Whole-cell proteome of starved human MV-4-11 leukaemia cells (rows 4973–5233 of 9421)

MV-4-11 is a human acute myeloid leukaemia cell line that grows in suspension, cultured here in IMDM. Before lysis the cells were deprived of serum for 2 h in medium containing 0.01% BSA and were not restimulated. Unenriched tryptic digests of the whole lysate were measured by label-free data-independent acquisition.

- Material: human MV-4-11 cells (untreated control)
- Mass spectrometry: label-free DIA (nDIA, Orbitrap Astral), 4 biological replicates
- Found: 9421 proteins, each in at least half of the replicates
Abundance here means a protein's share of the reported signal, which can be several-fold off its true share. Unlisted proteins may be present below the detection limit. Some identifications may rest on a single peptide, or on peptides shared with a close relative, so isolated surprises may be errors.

| Symbol | Name | Abundance (ppm) |
| --- | --- | --- |
| SLC7A1 | High affinity cationic amino acid transporter 1 | 19 |
| FCHSD2 | F-BAR and double SH3 domains protein 2 | 19 |
| DENND1A | DENN domain-containing protein 1A | 19 |
| ZBTB32 | Zinc finger and BTB domain-containing protein 32 | 19 |
| GSDME | Gasdermin-E | 19 |
| TBC1D2B | TBC1 domain family member 2B | 19 |
| GNB1L | Guanine nucleotide-binding protein subunit beta-like protein 1 | 19 |
| VRK2 | Serine/threonine-protein kinase VRK2 | 19 |
| HSBP1 | Heat shock factor-binding protein 1 | 19 |
| GLT8D1 | Glycosyltransferase 8 domain-containing protein 1 | 19 |
| LRIF1 | Ligand-dependent nuclear receptor-interacting factor 1 | 19 |
| THAP11 | THAP domain-containing protein 11 | 19 |
| MED27 | Mediator of RNA polymerase II transcription subunit 27 | 19 |
| ARID3B | AT-rich interactive domain-containing protein 3B | 19 |
| BCL7C | B-cell CLL/lymphoma 7 protein family member C | 19 |
| RAD18 | E3 ubiquitin-protein ligase RAD18 | 19 |
| MOCS3 | Adenylyltransferase and sulfurtransferase MOCS3 | 19 |
| MINDY4 | Probable ubiquitin carboxyl-terminal hydrolase MINDY-4 | 19 |
| NSMCE4A | Non-structural maintenance of chromosomes element 4 homolog A | 19 |
| TNFRSF10B | Tumor necrosis factor receptor superfamily member 10B | 19 |
| EMSY | BRCA2-interacting transcriptional repressor EMSY | 19 |
| ARB2A | Cotranscriptional regulator ARB2A | 19 |
| KIF20B | Kinesin-like protein KIF20B | 19 |
| SMDT1 | Essential MCU regulator, mitochondrial | 19 |
| PHC3 | Polyhomeotic-like protein 3 | 19 |
| RINT1 | RAD50-interacting protein 1 | 19 |
| PEX1 | Peroxisomal ATPase PEX1 | 19 |
| COG3 | Conserved oligomeric Golgi complex subunit 3 | 19 |
| SRCAP | Helicase SRCAP | 19 |
| MTERF4 | Transcription termination factor 4, mitochondrial | 19 |
| SETD2 | Histone-lysine N-methyltransferase SETD2 | 19 |
| TCP11L1 | T-complex protein 11-like protein 1 | 19 |
| MRTFA | Myocardin-related transcription factor A | 19 |
| SMAD1 | Mothers against decapentaplegic homolog 1 | 19 |
| CIC | Protein capicua homolog | 19 |
| ZC3H7A | Zinc finger CCCH domain-containing protein 7A | 19 |
| RAP2C | Ras-related protein Rap-2c | 19 |
| DCAF11 | DDB1- and CUL4-associated factor 11 | 19 |
| CMTM6 | CKLF-like MARVEL transmembrane domain-containing protein 6 | 19 |
| PDCD2 | Programmed cell death protein 2 | 19 |
| LRRC41 | Leucine-rich repeat-containing protein 41 | 19 |
| RSBN1 | Lysine-specific demethylase 9 | 19 |
| FAM32A | Protein FAM32A | 19 |
| LETMD1 | LETM1 domain-containing protein 1 | 19 |
| DLG1 | Disks large homolog 1 | 19 |
| VMP1 | Vacuole membrane protein 1 | 19 |
| BUB1B | Mitotic checkpoint serine/threonine-protein kinase BUB1 beta | 19 |
| SMIM15 | Small integral membrane protein 15 | 19 |
| VPS53 | Vacuolar protein sorting-associated protein 53 homolog | 19 |
| DHRS1 | Dehydrogenase/reductase SDR family member 1 | 19 |
| MAST1 | Microtubule-associated serine/threonine-protein kinase 1 | 19 |
| HAUS8 | HAUS augmin-like complex subunit 8 | 19 |
| PFKM | ATP-dependent 6-phosphofructokinase, muscle type | 19 |
| KIAA1143 | Uncharacterized protein KIAA1143 | 19 |
| POLG | DNA polymerase subunit gamma-1 | 18 |
| TTC5 | Tetratricopeptide repeat protein 5 | 18 |
| GAS6 | Growth arrest-specific protein 6 | 18 |
| YIPF6 | Protein YIPF6 | 18 |
| MRGBP | MRG/MORF4L-binding protein | 18 |
| PHF10 | PHD finger protein 10 | 18 |
| SIL1 | Nucleotide exchange factor SIL1 | 18 |
| CD46 | Membrane cofactor protein | 18 |
| AGMAT | Guanidino acid hydrolase, mitochondrial | 18 |
| WDR76 | WD repeat-containing protein 76 | 18 |
| PDRG1 | p53 and DNA damage-regulated protein 1 | 18 |
| SAP30 | Histone deacetylase complex subunit SAP30 | 18 |
| TUBAL3 | Tubulin alpha chain-like 3 | 18 |
| LDLRAP1 | Low density lipoprotein receptor adapter protein 1 | 18 |
| MGME1 | Mitochondrial genome maintenance exonuclease 1 | 18 |
| HAUS1 | HAUS augmin-like complex subunit 1 | 18 |
| DSCC1 | Sister chromatid cohesion protein DCC1 | 18 |
| OPTN | Optineurin | 18 |
| MTFR1L | Mitochondrial fission regulator 1-like | 18 |
| NCF2 | Neutrophil cytosol factor 2 | 18 |
| ZBTB8OS | Protein archease | 18 |
| SARDH | Sarcosine dehydrogenase, mitochondrial | 18 |
| PIP5K1A | Phosphatidylinositol 4-phosphate 5-kinase type-1 alpha | 18 |
| VPS41 | Vacuolar protein sorting-associated protein 41 homolog | 18 |
| NUDT15 | Nucleotide triphosphate diphosphatase NUDT15 | 18 |
| SHARPIN | Sharpin | 18 |
| CEP43 | Centrosomal protein 43 | 18 |
| SMC5 | Structural maintenance of chromosomes protein 5 | 18 |
| TMEM106B | Transmembrane protein 106B | 18 |
| KRT13 | Keratin, type I cytoskeletal 13 | 18 |
| SACS | Sacsin | 18 |
| UBAC1 | Ubiquitin-associated domain-containing protein 1 | 18 |
| KCTD12 | BTB/POZ domain-containing protein KCTD12 | 18 |
| ZCCHC10 | Zinc finger CCHC domain-containing protein 10 | 18 |
| PTGR2 | Prostaglandin reductase 2 | 18 |
| SMARCD1 | SWI/SNF-related matrix-associated actin-dependent regulator of chromatin subfamily D member 1 | 18 |
| LIMD1 | LIM domain-containing protein 1 | 18 |
| GPALPP1 | GPALPP motifs-containing protein 1 | 18 |
| APLP2 | Amyloid beta precursor like protein 2 | 18 |
| UBE2Q1 | Ubiquitin-conjugating enzyme E2 Q1 | 18 |
| RAB31 | Ras-related protein Rab-31 | 18 |
| GTF2H5 | General transcription factor IIH subunit 5 | 18 |
| MRPL35 | Large ribosomal subunit protein bL35m | 18 |
| TRIM56 | E3 ubiquitin-protein ligase TRIM56 | 18 |
| GRAP | GRB2-related adapter protein | 18 |
| ZFAND2B | AN1-type zinc finger protein 2B | 18 |
| FCER1G | High affinity immunoglobulin epsilon receptor subunit gamma | 18 |
| MAP2K7 | Dual specificity mitogen-activated protein kinase kinase 7 | 18 |
| TYW1 | S-adenosyl-L-methionine-dependent tRNA 4-demethylwyosine synthase TYW1 | 18 |
| CREB1 | Cyclic AMP-responsive element-binding protein 1 | 18 |
| CTU1 | Cytoplasmic tRNA 2-thiolation protein 1 | 18 |
| ZBTB10 | Zinc finger and BTB domain-containing protein 10 | 18 |
| POLR3F | DNA-directed RNA polymerase III subunit RPC6 | 18 |
| LRRC14 | Leucine-rich repeat-containing protein 14 | 18 |
| TEX2 | Testis-expressed protein 2 | 18 |
| TMUB1 | Transmembrane and ubiquitin-like domain-containing protein 1 | 18 |
| ATRN | Attractin | 18 |
| DICER1 | Endoribonuclease Dicer | 18 |
| TENT2 | Poly(A) RNA polymerase GLD2 | 18 |
| ITPRID2 | Protein ITPRID2 | 18 |
| ERCC4 | DNA repair endonuclease XPF | 18 |
| ACTR5 | Actin-related protein 5 | 18 |
| CSNK1G3 | Casein kinase I isoform gamma-3 | 18 |
| VPS13D | Intermembrane lipid transfer protein VPS13D | 18 |
| MPZL1 | Myelin protein zero-like protein 1 | 18 |
| CYBRD1 | Plasma membrane ascorbate-dependent reductase CYBRD1 | 18 |
| ELF2 | ETS-related transcription factor Elf-2 | 18 |
| TRAPPC2/TRAPPC2B | Trafficking protein particle complex subunit 2 | 18 |
| RBMXL1 | RNA binding motif protein, X-linked-like-1 | 18 |
| NKTR | NK-tumor recognition protein | 18 |
| WDR73 | Integrator complex assembly factor WDR73 | 18 |
| ACAD10 | Acyl-CoA dehydrogenase family member 10 | 18 |
| FBXL6 | F-box/LRR-repeat protein 6 | 18 |
| DHX35 | Probable ATP-dependent RNA helicase DHX35 | 18 |
| CLIP2 | CAP-Gly domain-containing linker protein 2 | 18 |
| CHCHD5 | Coiled-coil-helix-coiled-coil-helix domain-containing protein 5 | 18 |
| SUN1 | SUN domain-containing protein 1 | 18 |
| NXN | Nucleoredoxin | 18 |
| COQ3 | Ubiquinone biosynthesis O-methyltransferase, mitochondrial | 18 |
| ATP11B | Phospholipid-transporting ATPase IF | 18 |
| SVIL | Supervillin | 18 |
| RABAC1 | Prenylated Rab acceptor protein 1 | 18 |
| SORL1 | Sortilin-related receptor | 18 |
| RIPK3 | Receptor-interacting serine/threonine-protein kinase 3 | 18 |
| RASA2 | Ras GTPase-activating protein 2 | 18 |
| DMXL2 | DmX-like protein 2 | 18 |
| EEF1AKMT2 | EEF1A lysine methyltransferase 2 | 18 |
| CRBN | Protein cereblon | 18 |
| TADA3 | Transcriptional adapter 3 | 18 |
| MACO1 | Macoilin | 18 |
| MSL1 | Male-specific lethal 1 homolog | 18 |
| MKLN1 | Muskelin | 18 |
| MAP2K6 | Dual specificity mitogen-activated protein kinase kinase 6 | 18 |
| ADPRH | ADP-ribosylhydrolase ARH1 | 18 |
| MOCS2 | Molybdopterin synthase catalytic subunit | 18 |
| RAB23 | Ras-related protein Rab-23 | 18 |
| MPEG1 | Macrophage-expressed gene 1 protein | 18 |
| LPCAT4 | Lysophospholipid acyltransferase LPCAT4 | 18 |
| PSD4 | PH and SEC7 domain-containing protein 4 | 18 |
| MED22 | Mediator of RNA polymerase II transcription subunit 22 | 18 |
| CHM | Rab proteins geranylgeranyltransferase component A 1 | 18 |
| CRIPT | Cysteine-rich PDZ-binding protein | 18 |
| KCTD15 | BTB/POZ domain-containing protein KCTD15 | 18 |
| TAF5 | Transcription initiation factor TFIID subunit 5 | 18 |
| TSPAN14 | Tetraspanin-14 | 18 |
| TMEM68 | DGAT1/2-independent enzyme synthesizing storage lipids | 18 |
| CPQ | Carboxypeptidase Q | 18 |
| FAM20B | Glycosaminoglycan xylosylkinase | 18 |
| NLRP3 | NACHT, LRR and PYD domains-containing protein 3 | 18 |
| BRD9 | Bromodomain-containing protein 9 | 18 |
| TTF2 | Transcription termination factor 2 | 17 |
| MLF2 | Myeloid leukemia factor 2 | 17 |
| GOLIM4 | Golgi integral membrane protein 4 | 17 |
| TMEM179B | Transmembrane protein 179B | 17 |
| JAK2 | Tyrosine-protein kinase JAK2 | 17 |
| C19orf25 | UPF0449 protein C19orf25 | 17 |
| NXT1 | NTF2-related export protein 1 | 17 |
| SENP1 | Sentrin-specific protease 1 | 17 |
| SMG9 | Nonsense-mediated mRNA decay factor SMG9 | 17 |
| POP5 | Ribonuclease P/MRP protein subunit POP5 | 17 |
| ZC3HAV1L | Zinc finger CCCH-type antiviral protein 1-like | 17 |
| CRYBG3 | Very large A-kinase anchor protein | 17 |
| SCRN2 | Secernin-2 | 17 |
| SYNJ1 | Synaptojanin-1 | 17 |
| IRF2 | Interferon regulatory factor 2 | 17 |
| INO80 | Chromatin-remodeling ATPase INO80 | 17 |
| ARL5B | ADP-ribosylation factor-like protein 5B | 17 |
| GALC | Galactocerebrosidase | 17 |
| CHI3L1 | Chitinase-3-like protein 1 | 17 |
| KIDINS220 | Kinase D-interacting substrate of 220 kDa | 17 |
| NME7 | Nucleoside diphosphate kinase homolog 7 | 17 |
| OGFOD3 | 2-oxoglutarate and iron-dependent oxygenase domain-containing protein 3 | 17 |
| ZNF292 | Zinc finger protein 292 | 17 |
| NAIP | Baculoviral IAP repeat-containing protein 1 | 17 |
| PANK3 | Pantothenate kinase 3 | 17 |
| PGM2L1 | Glucose 1,6-bisphosphate synthase | 17 |
| EP300 | Histone acetyltransferase p300 | 17 |
| GATC | Glutamyl-tRNA(Gln) amidotransferase subunit C, mitochondrial | 17 |
| RNF113A | E3 ubiquitin-protein ligase RNF113A | 17 |
| GAN | Gigaxonin | 17 |
| BLTP3B | Bridge-like lipid transfer protein family member 3B | 17 |
| FPGT | Fucose-1-phosphate guanylyltransferase | 17 |
| MAPK10 | Mitogen-activated protein kinase 10 | 17 |
| ZNF24 | Zinc finger protein 24 | 17 |
| CCDC50 | Coiled-coil domain-containing protein 50 | 17 |
| NFKBIE | NF-kappa-B inhibitor epsilon | 17 |
| MCC | Colorectal mutant cancer protein | 17 |
| AGTPBP1 | Cytosolic carboxypeptidase 1 | 17 |
| ERCC5 | DNA excision repair protein ERCC-5 | 17 |
| CENPA | Histone H3-like centromeric protein A | 17 |
| TAF4 | Transcription initiation factor TFIID subunit 4 | 17 |
| CPNE2 | Copine-2 | 17 |
| SDE2 | Splicing regulator SDE2 | 17 |
| NSMCE1 | Non-structural maintenance of chromosomes element 1 homolog | 17 |
| DCP1A | mRNA-decapping enzyme 1A | 17 |
| CIZ1 | Cip1-interacting zinc finger protein | 17 |
| SNIP1 | Smad nuclear-interacting protein 1 | 17 |
| EIF1AD | Probable RNA-binding protein EIF1AD | 17 |
| METTL2B | tRNA N(3)-cytidine methyltransferase METTL2B | 17 |
| ACAD8 | Isobutyryl-CoA dehydrogenase, mitochondrial | 17 |
| FADD | FAS-associated death domain protein | 17 |
| PLA2G15 | Lysosomal phospholipase A and acyltransferase | 17 |
| SASS6 | Spindle assembly abnormal protein 6 homolog | 17 |
| KIAA0930 | Uncharacterized protein KIAA0930 | 17 |
| TLK2 | Serine/threonine-protein kinase tousled-like 2 | 17 |
| DVL1 | Segment polarity protein dishevelled homolog DVL-1 | 17 |
| PACS2 | Phosphofurin acidic cluster sorting protein 2 | 17 |
| MOV10 | Helicase MOV-10 | 17 |
| WDR45B | WD repeat domain phosphoinositide-interacting protein 3 | 17 |
| TDRD3 | Tudor domain-containing protein 3 | 17 |
| MED31 | Mediator of RNA polymerase II transcription subunit 31 | 17 |
| NFRKB | Nuclear factor related to kappa-B-binding protein | 17 |
| RBMS1 | RNA-binding motif, single-stranded-interacting protein 1 | 17 |
| ARPIN | Arpin | 17 |
| RPUSD3 | Mitochondrial mRNA pseudouridine synthase RPUSD3 | 17 |
| ARL6IP6 | ADP-ribosylation factor-like protein 6-interacting protein 6 | 17 |
| KRT10 | Keratin, type I cytoskeletal 10 | 17 |
| PDF | Peptide deformylase, mitochondrial | 17 |
| CDC26 | Anaphase-promoting complex subunit CDC26 | 17 |
| TBPL1 | TATA box-binding protein-like 1 | 17 |
| SATB2 | DNA-binding protein SATB2 | 17 |
| UBR1 | E3 ubiquitin-protein ligase UBR1 | 17 |
| MT-ND6 | NADH-ubiquinone oxidoreductase chain 6 | 17 |
| SLC39A11 | Zinc transporter ZIP11 | 17 |
| DCP2 | m7GpppN-mRNA hydrolase | 17 |
| TAOK2 | Serine/threonine-protein kinase TAO2 | 17 |
| LIN54 | Protein lin-54 homolog | 17 |
| KDM5D | Lysine-specific demethylase 5D | 17 |
| TBP | TATA-box-binding protein | 17 |
| REL | Proto-oncogene c-Rel | 17 |
| CIAO3 | Cytosolic iron-sulfur assembly component 3 | 17 |
| CMIP | C-Maf-inducing protein | 17 |
| NECAP1 | Adaptin ear-binding coat-associated protein 1 | 17 |
| MAZ | Myc-associated zinc finger protein | 17 |
| CRACR2A | EF-hand calcium-binding domain-containing protein 4B | 17 |
| DMXL1 | DmX-like protein 1 | 17 |
| CC2D1B | Coiled-coil and C2 domain-containing protein 1B | 17 |
| MBD4 | Methyl-CpG-binding domain protein 4 | 17 |
| PLEK | Pleckstrin | 17 |
| SELENOK | Selenoprotein K | 17 |
| EBAG9 | Receptor-binding cancer antigen expressed on SiSo cells | 17 |
| OCIAD2 | OCIA domain-containing protein 2 | 17 |
| LDLR | Low-density lipoprotein receptor | 17 |
| EBF3 | Transcription factor COE3 | 17 |
| SLC31A1 | High affinity copper uptake protein 1 | 17 |
| AURKA | Aurora kinase A | 17 |
| PRMT7 | Protein arginine N-methyltransferase 7 | 17 |